== FNBP1 – Formin-binding protein 1 in Homo sapiens (entries 1 to 279 of 558) ==

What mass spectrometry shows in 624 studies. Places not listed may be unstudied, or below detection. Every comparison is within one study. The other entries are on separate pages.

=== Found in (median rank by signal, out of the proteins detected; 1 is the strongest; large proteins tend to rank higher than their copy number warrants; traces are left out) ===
  RC-K8 cells [#160 of 7800 (1 study)]
  T2 cells [#190 of 4700 (1 study)]
  CD4+CCR6+ T cells [#350 of 5000 (1 study)]
  lymphoblastoid cells [#310 of 3600 (2 studies, 260 to 360)]
  giant cell tumor of bone cells [#480 of 7000 (1 study)]
  monocyte-derived mature dendritic cells [#380 of 3900 (1 study)]
  MOLT-4 cells [#480 of 5600 (2 studies, 460 to 510)]
  head and neck squamous cell carcinoma tumor [#690 of 9200 (1 study)]
  mature monocyte-derived dendritic cells [#450 of 3800 (1 study)]
  HSB-2 cells [#420 of 3300 (1 study)]
  B cells [#510 of 4400 (2 studies, 380 to 640)]
  SD-1 cells [#580 of 5700 (1 study)]
  mature monocyte-derived dendritic cells (Homo sapiens with human herpesvirus 1) [#480 of 3800 (1 study)]
  HMy2.C1R cells [#690 of 7700 (1 study)]
  monocyte-derived mature dendritic cells (Homo sapiens with Human alphaherpesvirus 1) [#500 of 3900 (1 study)]
  TEX cells [#660 of 6800 (1 study)]
  C1R cells [#380 of 2200 (1 study)]
  monocyte-derived mature dendritic cells (Homo sapiens with Human alphaherpesvirus 2) [#520 of 3900 (1 study)]
  iPSC-derived midbrain progenitor cells [#700 of 6700 (1 study)]
  peripheral blood mononuclear cells [#670 of 5900 (5 studies, 390 to 1200)]
  mature monocyte-derived dendritic cells (Homo sapiens with human herpesvirus 2) [#550 of 3800 (1 study)]
  umbilical cord blood [#420 of 2200 (1 study)]
  ALL-SIL cells [#530 of 3300 (1 study)]
  naive T cells [#680 of 5400 (1 study)]
  Ewing sarcoma cells [#790 of 7300 (1 study)]
  osteosarcoma cells [#780 of 7100 (1 study)]
  memory T cells [#690 of 5500 (1 study)]
  naive B cells [#550 of 3300 (2 studies, 440 to 650)]
  thymus [#530 of 3100 (1 study)]
  T cells [#620 of 3700 (7 studies, 540 to 1400)]
  LM2 cells [#880 of 7400 (1 study)]
  CD34+ hematopoietic stem/progenitor cells [#860 of 7000 (1 study)]
  lymphoma cell lines [#990 of 9100 (1 study)]
  MUTZ-3 cells [#690 of 4200 (1 study)]
  CD8+ T cell clones [#580 of 2800 (1 study)]
  neutrophils [#580 of 2900 (5 studies, 370 to 1200)]
  Jurkat cells [#840 of 5600 (19 studies, middle half 680 to 1000)]
  KBM-7 cells [#980 of 7500 (1 study)]
  CD4+ T cells [#820 of 5200 (4 studies, 550 to 2900)]
  regulatory T cells [#640 of 3100 (1 study)]
  spleen [#650 of 3200 (1 study)]
  pleura [#860 of 5500 (1 study)]
  T-ALL cells [#1000 of 7500 (1 study)]
  monocytes [#630 of 2900 (4 studies, 290 to 1700)]
  conventional CD4+ T cells [#660 of 3000 (1 study)]
  CD8+ T cells [#640 of 2600 (3 studies, 540 to 930)]
  CD3+ T cells [#710 of 3100 (1 study)]
  EOL-1 cells [#1000 of 5900 (1 study)]
  mobilized peripheral blood CD34+ cells [#1200 of 8300 (1 study)]
  KG-1 cells [#1000 of 6000 (1 study)]
  AML blasts [#1100 of 5800 (2 studies, 880 to 1200)]
  white matter [#1200 of 6900 (1 study)]
  peripheral blood leukemia cells [#1100 of 5600 (3 studies, 690 to 1500)]
  activated CD4+ T cells [#860 of 3400 (1 study)]
  U1 cells (Homo sapiens with Human immunodeficiency virus 1) [#1200 of 6400 (1 study)]
  leukemic stem/progenitor cells [#1300 of 7800 (1 study)]
  induced regulatory T cells [#880 of 3500 (1 study)]
  chronic lymphocytic leukemia cells [#930 of 3800 (3 studies, 710 to 980)]
  iPSC-derived astrocytes (Homo sapiens with JC polyomavirus) [#1300 of 7600 (1 study)]
  MRC-5 cells [#1200 of 5900 (1 study)]
  CD4+ CAR-T cells [#1100 of 5100 (1 study)]
  skin-derived mast cells [#1000 of 4100 (1 study)]
  MRC-5 cells (Homo sapiens with Simian adenovirus Y25 with Severe acute respiratory syndrome coronavirus 2) [#1200 of 5900 (1 study)]
  KG-1a cells [#1200 of 6000 (1 study)]
  CD8+ CAR-T cells [#1300 of 6400 (1 study)]
  NALM-6 cells [#1500 of 8100 (1 study)]
  Mono-Mac-6 cells [#1300 of 6000 (1 study)]
  tonsil [#1200 of 5000 (1 study)]
  tumor [#1300 of 6200 (1 study)]
  CD34+ bone marrow cells [#1100 of 4100 (1 study)]
  luminal progenitor cells [#1300 of 5800 (1 study)]
  OSU-CLL cells [#500 of 840 (1 study)]
  blood neutrophils [#1000 of 3500 (10 studies, middle half 810 to 1100)]
  U937 cells [#1400 of 6100 (4 studies, 900 to 1600)]
  osteoblasts [#1500 of 7100 (1 study)]
  peripheral blood AML blasts [#1300 of 5500 (1 study)]
  colon submucosa/wall [#980 of 3000 (1 study)]
  GSC456 glioblastoma stem cells [#1500 of 7000 (1 study)]
  blood serum [#650 of 1300 (1 study)]
  1321N1 cells [#1900 of 11000 (1 study)]
  AML cells [#1400 of 5800 (4 studies, 1200 to 2100)]
  synovial membrane [#1500 of 7000 (1 study)]
  HPB-ALL cells [#1100 of 3200 (1 study)]
  RS4;11 cells [#1400 of 5800 (1 study)]
  low-density neutrophils [#1100 of 3200 (1 study)]
  MM6 cells [#1500 of 5900 (1 study)]
  prefrontal cortex [#1800 of 8500 (1 study)]
  A549-hACE2 cells [#1600 of 6700 (1 study)]
  SeAx cells [#1100 of 3500 (1 study)]
  A549-hACE2 cells (Homo sapiens with Severe acute respiratory syndrome coronavirus 2) [#1600 of 6700 (1 study)]
  iPSC-derived microglia [#1600 of 6500 (3 studies, 630 to 1700)]
  THP-1 macrophages (Homo sapiens with Vaccinia virus) [#1700 of 7200 (1 study)]
  bone marrow leukemic blasts [#930 of 2200 (1 study)]
  BT-549 cells [#1700 of 7200 (2 studies, 730 to 2700)]
  OCI-Ly1 cells [#1800 of 7900 (1 study)]
  ML-2 cells [#1600 of 5800 (1 study)]
  OCI cells [#1100 of 2900 (1 study)]
  LP-1 cells [#1900 of 8100 (1 study)]
  peripheral blood leukocytes [#1400 of 4100 (1 study)]
  MCF7 and T47D cells [#1900 of 7400 (1 study)]
  NB4 cells [#1500 of 4900 (2 studies)]
  OCI-AML3 cells [#1600 of 5100 (2 studies, 1100 to 2000)]
  HFFF-TERT fibroblasts (Homo sapiens with human cytomegalovirus) [#1700 of 5800 (1 study)]
  Ramos cells [#1500 of 4500 (5 studies, 440 to 1700)]
  MOLT-16 cells [#1300 of 3400 (1 study)]
  intermediate monocytes [#1400 of 4100 (1 study)]
  A673 cells [#1800 of 5900 (2 studies, 680 to 2800)]
  HFFF-TERT fibroblasts [#1900 of 6900 (2 studies, 1500 to 2300)]
  surgical drain fluid [#940 of 1700 (1 study)]
  bone marrow mesenchymal stem cells [#1900 of 7100 (1 study)]
  LS180 cells [#2400 of 11000 (1 study)]
  HFFF-TERT fibroblasts (Homo sapiens with Vaccinia virus) [#1900 of 6900 (2 studies, 1500 to 2300)]
  MV4-11 cells [#2000 of 7000 (4 studies, 1500 to 3100)]
  mammary epithelial and breast cancer cell lines [#1500 of 4300 (1 study)]
  HaCaT cells (Homo sapiens with Human alphaherpesvirus 1) [#1800 of 5800 (1 study)]
  fibroblasts (Homo sapiens with Murine respirovirus) [#2000 of 7300 (1 study)]
  HL-60 cells [#1800 of 5500 (4 studies, 1100 to 2100)]
  macrophages [#1500 of 3900 (1 study)]
  OVCAR-8 cells [#2000 of 6600 (1 study)]
  fibroblasts [#1900 of 5700 (4 studies, 1600 to 4700)]
  MAST109 cells [#2300 of 8700 (1 study)]
  valve interstitial cells [#2200 of 7600 (1 study)]
  high-grade glioma [#1700 of 4600 (1 study)]
  mammary xenograft tumor (Homo sapiens with Mus musculus) [#2300 of 8300 (1 study)]
  HFFF2 cells [#2100 of 6700 (1 study)]
  RD cells (Homo sapiens with Enterovirus A71) [#1300 of 2600 (1 study)]
  bone marrow [#1600 of 3800 (2 studies, 1000 to 2200)]
  RPMI-8226 cells [#2100 of 6200 (2 studies, 1800 to 2300)]
  monocyte-derived macrophages [#1700 of 4300 (7 studies, 890 to 2900)]
  vertebra [#2000 of 5700 (1 study)]
  SupT1 cells [#1300 of 2300 (1 study)]
  mesangial cells [#2200 of 6800 (1 study)]
  cerebellum [#1600 of 3700 (3 studies, 1400 to 1900)]
  HFFF-TERT fibroblasts (Homo sapiens with Human betaherpesvirus 5) [#2200 of 7000 (2 studies, 1900 to 2600)]
  enteroids [#2100 of 6300 (1 study)]
  glioblastoma cells [#2300 of 7200 (3 studies, 1200 to 4600)]
  metastatic pancreatic ductal adenocarcinoma tumor [#2300 of 7000 (1 study)]
  embryoid bodies [#2300 of 7200 (1 study)]
  lung tumor [#1900 of 4700 (3 studies, 1700 to 3600)]
  foreskin fibroblasts [#2300 of 7200 (1 study)]
  Hs 578T cells [#2000 of 5500 (1 study)]
  coronary artery smooth muscle cells [#1800 of 4000 (1 study)]
  pancreatic tumor [#2500 of 8200 (2 studies, 1900 to 3100)]
  ME-1 cells [#2100 of 5800 (1 study)]
  pelvis [#2100 of 5400 (1 study)]
  MDA-MB-231 cells [#2000 of 5200 (26 studies, middle half 1700 to 2500)]
  NCI-H1975 cells [#2500 of 7900 (1 study)]
  K029A cells [#2300 of 6600 (1 study)]
  KCNR cells [#2600 of 8700 (1 study)]
  JJN-3 cells [#2600 of 8400 (1 study)]
  Mast97 cells [#2700 of 8700 (1 study)]
  PANC-1 and stellate cell co-culture [#1400 of 2200 (1 study)]
  bronchoalveolar lavage fluid [#2000 of 4600 (1 study)]
  kidney tubular epithelial cells [#2800 of 9200 (1 study)]
  MFM223 and MDA-MB-231 cells [#2400 of 6900 (1 study)]
  LOUCY cells [#1800 of 3600 (1 study)]
  testis [#2200 of 5700 (1 study)]
  colon mucosa [#1900 of 4200 (1 study)]
  SET-2 cells [#2300 of 5900 (1 study)]
  lung [#2300 of 5800 (5 studies, 960 to 2800)]
  bone marrow plasma cells [#2000 of 4400 (2 studies, 1200 to 2700)]
  A549 cells (Homo sapiens with Simian adenovirus Y25 with Severe acute respiratory syndrome coronavirus 2) [#2400 of 6400 (1 study)]
  colon [#2000 of 4600 (4 studies, 1400 to 2600)]
  iPSC-derived cortical neurons [#2100 of 4600 (1 study)]
  NB1 cells [#2800 of 8300 (2 studies, 1300 to 4300)]
  cerebral cortex [#2300 of 5500 (4 studies, 1200 to 3000)]
  dermal microvascular endothelial cells [#2500 of 6700 (2 studies, 2000 to 3000)]
  monocyte-derived dendritic cells [#1400 of 2100 (1 study)]
  circulating osteoprogenitor cells [#1600 of 2900 (1 study)]
  dorsolateral prefrontal cortex [#1600 of 2800 (1 study)]
  melanoma [#2700 of 7400 (2 studies, 850 to 4500)]
  PLB-985 cells [#2400 of 5900 (1 study)]
  differentiated neural progenitor cells [#2400 of 5900 (1 study)]
  UPMM2 cells [#1700 of 3000 (1 study)]
  MOLM-13 cells [#2700 of 7600 (2 studies, 1800 to 3700)]
  THP-1 cells [#2500 of 6100 (9 studies, middle half 2200 to 2800)]
  monocytes (Homo sapiens with Zika virus) [#1700 of 2800 (1 study)]
  skin fibroblasts [#2100 of 4400 (3 studies, 1600 to 4700)]
  PL-21 cells [#2400 of 5700 (1 study)]
  NCI-H1568 cells [#2700 of 7200 (1 study)]
  mesenchymal stem cells [#2700 of 6900 (2 studies, 2400 to 3000)]
  ileum [#1900 of 3500 (1 study)]
  DAOY cells [#2700 of 7000 (1 study)]
  iPSC-derived neuronal cells [#2900 of 7600 (1 study)]
  skull [#2100 of 4200 (2 studies, 1800 to 2500)]
  urinary bladder [#2200 of 4600 (1 study)]
  Huh7 cells (Homo sapiens with MERS coronavirus) [#2700 of 6900 (1 study)]
  A1847 cells [#2200 of 4400 (1 study)]
  tear fluid [#1900 of 3200 (2 studies, 1700 to 2100)]
  intestinal epithelial cell monolayers [#2500 of 5500 (1 study)]
  BLM cells [#2900 of 7700 (1 study)]
  SNU-423 cells [#2700 of 6600 (1 study)]
  OECM-1 cells [#2700 of 6700 (1 study)]
  OCI-AML2 cells [#2600 of 6100 (1 study)]
  iPSC-derived retinal pigment epithelium [#3000 of 7600 (1 study)]
  iPSC-derived macrophages [#2900 of 7200 (2 studies, 2900 to 3000)]
  NIH:OVCAR-3 cells [#2400 of 4900 (1 study)]
  GAMG cells [#2900 of 7000 (2 studies, 1900 to 3800)]
  SKM-1 cells [#2700 of 6000 (1 study)]
  AMO-1 cells [#2500 of 5300 (1 study)]
  A-498 cells [#3000 of 7400 (1 study)]
  Huh7 cells [#3100 of 8200 (5 studies, 2800 to 4600)]
  MEL202 R625G-DEG cells [#3100 of 7900 (1 study)]
  pancreatic neuroendocrine neoplasm [#2900 of 7000 (1 study)]
  colorectal tumor [#3500 of 10000 (1 study)]
  pancreatic cancer cells [#3000 of 7000 (2 studies, 2800 to 3200)]
  cervical squamous cell carcinoma cells [#2800 of 6300 (1 study)]
  UT-7 cells [#2700 of 5900 (1 study)]
  adipose tissue mast cells [#1900 of 3000 (1 study)]
  Ewing sarcoma xenograft tumors (Homo sapiens with Mus musculus) [#2700 of 5600 (1 study)]
  skin mast cells [#1900 of 2900 (1 study)]
  22Rv1 cells [#3100 of 7300 (1 study)]
  renal proximal tubular epithelial cells [#3100 of 7500 (1 study)]
  OCI-AML5 cells [#2800 of 5900 (1 study)]
  midbrain organoids [#2900 of 6300 (1 study)]
  thoracic aorta [#3000 of 6800 (1 study)]
  P12-ICHIKAWA cells [#2100 of 3300 (1 study)]
  SK-N-SH cells (Homo sapiens with Severe acute respiratory syndrome coronavirus 2) [#2500 of 4600 (1 study)]
  MM.1S cells [#3000 of 6800 (5 studies, 1300 to 4000)]
  A2780 cells [#3100 of 7300 (3 studies, 2800 to 4200)]
  acute myeloid leukemia cells [#2400 of 4300 (1 study)]
  glioma stem cells [#3400 of 8500 (2 studies, 2700 to 4100)]
  THP-1 macrophages [#2700 of 5500 (5 studies, 1600 to 3700)]
  SH-SY5Y cells [#3400 of 8400 (9 studies, middle half 2700 to 3700)]
  renal proximal tubular epithelial cells (Homo sapiens with BK polyomavirus) [#3200 of 7500 (1 study)]
  ovarian clear cell carcinoma cells [#2900 of 6100 (1 study)]
  NCI-H2030 cells [#2900 of 6200 (1 study)]
  T24 cells [#3300 of 7700 (2 studies, 2700 to 3800)]
  nasal mucosa [#2300 of 4000 (1 study)]
  MCF-7 cells [#3200 of 7200 (15 studies, middle half 2700 to 3800)]
  liver sinusoidal endothelial cells [#3100 of 6800 (1 study)]
  1BR3-hTERT cells [#3200 of 7400 (1 study)]
  iPSC-derived dopaminergic neurons [#3500 of 8800 (1 study)]
  MIA PaCa-2 cells [#3000 of 6500 (6 studies, 1200 to 4800)]
  LX-2 cells [#3200 of 7300 (2 studies, 3000 to 3400)]
  cancer-associated fibroblasts [#3100 of 6700 (2 studies, 2000 to 4200)]
  SKOV3-IP1 cells [#3000 of 6300 (1 study)]
  ovarian carcinoma [#2500 of 4400 (1 study)]
  SK-MEL-28 cells [#3900 of 11000 (1 study)]
  low-grade serous ovarian carcinoma cell lines [#2800 of 5500 (1 study)]
  brainstem [#2400 of 4000 (1 study)]
  HAP1 cells [#3200 of 7100 (9 studies, middle half 2800 to 3900)]
  T47D cells [#2900 of 5800 (2 studies, 2700 to 3100)]
  MDA-MB-231-LM2 cells [#2800 of 5600 (1 study)]
  Kasumi-1 cells [#2700 of 5000 (2 studies, 2300 to 3100)]
  iPSC-derived neural cells [#3500 of 8300 (1 study)]
  HLE-B3 cells [#2600 of 4600 (1 study)]
  PANC-1 cells [#3100 of 6600 (5 studies, 1200 to 4100)]
  HK-2 cells (Homo sapiens with Severe acute respiratory syndrome coronavirus 2) [#2500 of 4300 (1 study)]
  dental pulp stem cells [#2500 of 4400 (1 study)]
  HCT116 cells [#3300 of 7300 (10 studies, middle half 3000 to 3900)]
  OVSAHO cells [#2700 of 5000 (1 study)]
  HUVEC [#3600 of 8500 (3 studies, 2600 to 4500)]
  CCRF-CEM cells [#2300 of 3600 (1 study)]
  BT-20 cells [#3500 of 8100 (1 study)]
  iPSC-derived cardiomyocytes [#3200 of 6500 (3 studies, 2500 to 5600)]
  cancer cell lines [#3300 of 6900 (2 studies, 2100 to 4500)]
  Hep3B2.1-7 cells [#3200 of 6600 (1 study)]
  dermal fibroblasts [#3000 of 5700 (5 studies, 2100 to 5100)]
  H441 cells [#3500 of 7700 (2 studies, 3200 to 3800)]
  skin [#2700 of 4500 (4 studies, 2400 to 3400)]
  MDA-MB-468 cells [#3700 of 8800 (2 studies, 3400 to 4000)]
  embryonic stem cells [#3600 of 8100 (4 studies, 2200 to 5000)]
  thyroid gland [#2500 of 4000 (1 study)]
  breast tumor [#3000 of 5800 (2 studies, 3000 to 3100)]
  coronary artery endothelial cells [#2800 of 4800 (2 studies, 2300 to 3200)]
  pelvis bone marrow [#3000 of 5500 (1 study)]
  AC16 cells (Homo sapiens with Severe acute respiratory syndrome coronavirus 2) [#2700 of 4400 (1 study)]
  entorhinal cortex [#2800 of 4800 (1 study)]
  Huh7 cells (Homo sapiens with Severe acute respiratory syndrome coronavirus 2) [#3100 of 5900 (2 studies, 1700 to 4500)]
  PSN1 cells [#3800 of 8900 (1 study)]
  endometrium [#2600 of 4000 (1 study)]
  BE(2)-C cells [#3500 of 7400 (1 study)]
  PC-3 cells [#3300 of 6400 (5 studies, 1900 to 4500)]
  SEM cells [#3700 of 8100 (1 study)]
  A549-ACE2 cells (Homo sapiens with Severe acute respiratory syndrome coronavirus 2) [#3300 of 6300 (1 study)]
  SK-N-BE(2) cells [#3600 of 7600 (1 study)]
  SNU-387 cells [#3300 of 6300 (2 studies, 2500 to 4000)]
  LNCaP AI cells [#3400 of 6700 (1 study)]